== Slc1a5 Neutral amino acid transporter B(0) in Mus musculus (entries 1 to 152 of 304) ==

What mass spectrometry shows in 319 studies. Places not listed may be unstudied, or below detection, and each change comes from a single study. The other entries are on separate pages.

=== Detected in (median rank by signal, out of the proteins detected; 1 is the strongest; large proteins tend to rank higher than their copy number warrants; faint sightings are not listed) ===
  gonadal white adipocytes: rank 190 of 7600 (1 study)
  hepatoma cells: rank 320 of 8600 (1 study)
  subcutaneous white adipose tissue: rank 410 of 6100 (3 studies, 240 to 840)
  gonadal white adipose tissue: rank 180 of 1000 (1 study)
  subcutaneous adipose tissue: rank 450 of 6200 (2 studies, 300 to 600)
  visceral adipose tissue: rank 560 of 6300 (2 studies, 360 to 760)
  adipose tissue: rank 580 of 6500 (1 study)
  CT26 cells: rank 430 of 2100 (1 study)
  IMG microglial cells: rank 880 of 7700 (2 studies, 660 to 1100)
  epididymal white adipose tissue: rank 760 of 5500 (4 studies, 200 to 1700)
  Neuro-2a cells: rank 750 of 5200 (4 studies, 510 to 1100)
  brown adipose tissue: rank 710 of 4300 (11 studies, middle half 570 to 1000)
  J774A.1 cells: rank 850 of 5900 (1 study)
  gonadal adipose tissue: rank 920 of 6400 (1 study)
  BMA3.1A7 cells: rank 880 of 5500 (1 study)
  RAW264.7 cells (Mus musculus with Streptococcus suis): rank 650 of 2800 (1 study)
  lymph node fibroblastic reticular cells: rank 660 of 2800 (1 study)
  RAW264.7 cells: rank 890 of 5100 (4 studies, 640 to 990)
  γδT17 cells: rank 1000 of 6100 (1 study)
  3T3-L1 adipocytes: rank 750 of 3000 (1 study)
  osteoclasts: rank 850 of 3400 (1 study)
  LM3 cells: rank 1200 of 5800 (1 study)
  cancer-associated fibroblasts: rank 1200 of 5500 (1 study)
  intestinal epithelial cells: rank 1400 of 7300 (1 study)
  Hoxb8 progenitor cells: rank 1200 of 4800 (1 study)
  cytotoxic T cells: rank 1400 of 6600 (5 studies, 1300 to 1800)
  lineage-negative bone marrow cells: rank 1100 of 4000 (1 study)
  back skin dermis: rank 780 of 1900 (1 study)
  colon epithelium (Mus musculus with Citrobacter rodentium): rank 1500 of 6300 (1 study)
  superior mesenteric artery: rank 950 of 2400 (1 study)
  aortic root: rank 950 of 2400 (1 study)
  distal colon: rank 1500 of 6000 (1 study)
  T-cell blasts: rank 1300 of 4100 (1 study)
  proximal colon: rank 1500 of 5900 (1 study)
  Hepa 1-6 cells: rank 1600 of 6100 (2 studies, 870 to 2300)
  CD8+ T cells: rank 1700 of 6700 (12 studies, middle half 1400 to 2800)
  intestinal organoids: rank 1400 of 4600 (3 studies, 830 to 1800)
  skin fibroblasts: rank 1600 of 5400 (1 study)
  fibroblasts: rank 1800 of 6400 (2 studies, 1400 to 2100)
  submandibular gland: rank 1400 of 3900 (1 study)
  sublingual gland: rank 1400 of 3900 (1 study)
  colon: rank 1600 of 4800 (7 studies, 1400 to 2800)
  bone marrow pro/pre-B cells: rank 1500 of 4200 (1 study)
  mast cells: rank 1900 of 6600 (1 study)
  thoracic aorta: rank 2000 of 7900 (1 study)
  jejunum: rank 1700 of 5400 (3 studies, 1700 to 2400)
  trachea: rank 830 of 1300 (1 study)
  ear dermis: rank 1000 of 2000 (1 study)
  bone marrow: rank 1900 of 6200 (3 studies, 1600 to 2900)
  prostate: rank 1300 of 3100 (2 studies, 1200 to 1400)
  T cells: rank 2100 of 7400 (1 study)
  Paneth cells: rank 1600 of 4600 (1 study)
  LLC cells: rank 1800 of 5500 (1 study)
  BV-2 cells: rank 2000 of 6200 (3 studies, 870 to 2500)
  natural killer cells: rank 1700 of 4600 (2 studies, 660 to 2800)
  activated B cells: rank 2200 of 7800 (2 studies, 2100 to 2400)
  Hoxb8-derived neutrophils: rank 1600 of 3900 (1 study)
  ileum: rank 2000 of 6100 (1 study)
  small intestine: rank 2100 of 6900 (1 study)
  pancreatic cancer cells: rank 2200 of 7100 (1 study)
  Pfa1 cells: rank 1700 of 4100 (1 study)
  Ba/F3 cells: rank 1900 of 4900 (3 studies, 1400 to 2400)
  tendon: rank 1300 of 2300 (1 study)
  embryonic fibroblasts: rank 2200 of 6500 (14 studies, middle half 1900 to 3100)
  sciatic nerve: rank 2200 of 6400 (5 studies, 1900 to 2400)
  pre-B cells: rank 1500 of 3100 (1 study)
  colon epithelial cells: rank 2100 of 5800 (4 studies, 1000 to 2900)
  Paneth cells (Mus musculus with Salmonella enterica): rank 1900 of 4600 (1 study)
  soleus muscle: rank 1600 of 3300 (2 studies, 1300 to 2000)
  reticulocytes: rank 1300 of 2000 (1 study)
  lung fibroblasts: rank 2400 of 7100 (1 study)
  immortalized macrophages: rank 2000 of 4900 (1 study)
  pancreatic epithelial cells: rank 2100 of 5400 (1 study)
  pancreas: rank 2500 of 7400 (2 studies, 2000 to 3000)
  spleen: rank 2500 of 7500 (9 studies, middle half 1800 to 2800)
  lymph node T cells: rank 2500 of 7000 (1 study)
  B16 cells: rank 2200 of 5600 (1 study)
  calvaria: rank 2000 of 4600 (1 study)
  small cell lung cancer cells: rank 2300 of 5700 (1 study)
  hematopoietic progenitor cells: rank 2500 of 6600 (1 study)
  aorta: rank 2000 of 4200 (2 studies, 1600 to 2400)
  alveolar type 2 cells: rank 1900 of 3700 (1 study)
  muscle stem cells: rank 2600 of 6900 (1 study)
  Th17 cells: rank 2500 of 6000 (1 study)
  primary myoblasts: rank 2300 of 5000 (2 studies, 2200 to 2400)
  activated T cells: rank 1600 of 2300 (1 study)
  pericytes: rank 2300 of 5000 (1 study)
  Th2 cells: rank 2800 of 7200 (2 studies, 2000 to 3600)
  NSC-34 cells: rank 2600 of 6300 (1 study)
  NIH-3T3 cells: rank 2500 of 5700 (5 studies, 1400 to 3100)
  CD4+ T cells: rank 2800 of 7100 (5 studies, 1900 to 5100)
  pluripotent stem cells: rank 2800 of 7000 (1 study)
  femur: rank 2700 of 6200 (1 study)
  pelvis: rank 2600 of 6100 (1 study)
  MH22a cells: rank 2800 of 6300 (1 study)
  cecum: rank 2300 of 4200 (1 study)
  thymus: rank 3100 of 7900 (2 studies, 2900 to 3300)
  N9 microglia: rank 2800 of 6300 (1 study)
  sperm: rank 2300 of 4200 (1 study)
  blood progenitor cells: rank 3200 of 8300 (1 study)
  mixed forebrain culture: rank 2100 of 3300 (1 study)
  back skin: rank 2100 of 3600 (1 study)
  muscle satellite cells: rank 1900 of 2700 (1 study)
  small intestine epithelium: rank 2400 of 4200 (2 studies, 2300 to 2400)
  embryonic stem cells: rank 2600 of 5300 (20 studies, middle half 2000 to 3300)
  lung: rank 3000 of 6600 (11 studies, middle half 2100 to 3400)
  preCFU-E bone marrow progenitors: rank 2500 of 4400 (1 study)
  activated CD4+ T cells: rank 2600 of 4600 (2 studies, 2300 to 2800)
  skeletal muscle: rank 2800 of 5600 (4 studies, 2000 to 3300)
  kidney tubules: rank 3100 of 6600 (1 study)
  paw skin: rank 3200 of 6900 (2 studies, 2800 to 3600)
  preMegE bone marrow progenitors: rank 2500 of 4200 (1 study)
  tenocytes: rank 3100 of 6200 (1 study)
  AML cells: rank 2900 of 5600 (1 study)
  heart: rank 2700 of 4600 (2 studies, 2600 to 2800)
  stomach: rank 3400 of 7700 (3 studies, 3400 to 5000)
  NCU10K cells: rank 2400 of 3600 (1 study)
  CLU177 cells: rank 2600 of 4100 (1 study)
  MEF cells: rank 2900 of 5100 (1 study)
  immortalized bone marrow-derived macrophages: rank 2800 of 4900 (3 studies, 1000 to 2900)
  Hoxb8-derived macrophages: rank 2900 of 5100 (2 studies, 2900 to 3000)
  intestine: rank 3600 of 7800 (2 studies, 2800 to 4500)
  pancreatic cancer organoids: rank 2900 of 5100 (1 study)
  MutuDC cells: rank 3300 of 6400 (1 study)
  gastruloids: rank 2900 of 5000 (1 study)
  large intestine: rank 3600 of 7300 (1 study)
  dorsal root ganglion: rank 3800 of 7900 (3 studies, 2000 to 3800)
  bone marrow-derived macrophages: rank 3400 of 6200 (6 studies, 2400 to 4200)
  B16-F10 cells: rank 3700 of 7400 (1 study)
  spleen B cells: rank 3400 of 5900 (2 studies, 3100 to 3600)
  bone marrow monocytes: rank 2900 of 4100 (1 study)
  naive CD8+ T cells: rank 3100 of 4700 (2 studies, 3000 to 3200)
  macrophages: rank 3300 of 5500 (2 studies, 2900 to 3700)
  embryo: rank 3400 of 5700 (1 study)
  ML-1 cells: rank 3900 of 7000 (1 study)
  forearm bone: rank 3700 of 6400 (1 study)
  hippocampus: rank 3900 of 6800 (1 study)
  kidney: rank 3900 of 6800 (9 studies, middle half 3600 to 4200)
  peritoneal exudate cells: rank 3200 of 4700 (1 study)
  calvarial osteoblasts: rank 3300 of 4800 (1 study)
  mammary xenograft tumor (Homo sapiens with Mus musculus): rank 4300 of 8100 (1 study)
  preosteoclasts: rank 3600 of 5600 (1 study)
  diaphragm: rank 3800 of 6100 (1 study)
  testis: rank 4500 of 8600 (1 study)
  B cells: rank 4000 of 6800 (2 studies, 3800 to 4200)
  iKras PDAC cells: rank 3500 of 5100 (1 study)
  heart left ventricle: rank 3600 of 5100 (1 study)
  mIMCD3 cells: rank 3800 of 5400 (1 study)
  cortex: rank 4200 of 6700 (1 study)
  kidney glomerulus: rank 4900 of 8800 (1 study)
  hippocampal neurons: rank 4700 of 8000 (1 study)
  somites: rank 4600 of 7500 (1 study)